== Lipids of wild-type Arabidopsis thaliana seeds detected by positive-mode LC-MS ==

Wild-type Arabidopsis thaliana seeds were frozen in liquid nitrogen, ground to powder, and extracted for untargeted lipid profiling by reversed-phase liquid chromatography with quadrupole time-of-flight mass spectrometry in positive ionization mode. These seeds served as the control in a study of transgenic lines carrying introduced genes. Arabidopsis stores its seed reserves mainly as triacylglycerol oil.

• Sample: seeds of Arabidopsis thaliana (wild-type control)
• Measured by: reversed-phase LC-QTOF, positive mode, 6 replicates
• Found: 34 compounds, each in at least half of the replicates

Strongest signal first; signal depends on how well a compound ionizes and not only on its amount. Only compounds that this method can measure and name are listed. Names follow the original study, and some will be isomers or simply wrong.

• TG 56:7
• TG 54:6
• TG 54:7
• TG 52:4
• TG 52:5
• TG 56:3
• TG 54:4
• TG 58:4
• TG 58:3
• TG 58:6
• TG 54:8
• TG 52:6
• TG 54:2
• TG 58:2
• TG 56:8
• TG 56:6
• TG 56:5
• PC 36:5
• TG 50:4
• TG 56:4
• TG 53:4
• TG 50:5
• PC 34:3
• TG 55:2
• TG 53:5
• DG 36:4
• PE 34:2
• TG 51:4
• DG 36:3
• DG 38:3
• PC 34:4
• PE 34:3
• TG 55:1
• LPC 18:3

Triacylglycerols make up nearly all of the top entries, which is what an oilseed's storage lipid would give. Species with 56 and 58 total acyl carbons fit the very-long-chain fatty acids, such as eicosenoic acid (20:1), that are typical of Arabidopsis seed oil. Membrane phospholipids and diacylglycerols give far weaker signals, though ionization efficiency differs between lipid classes.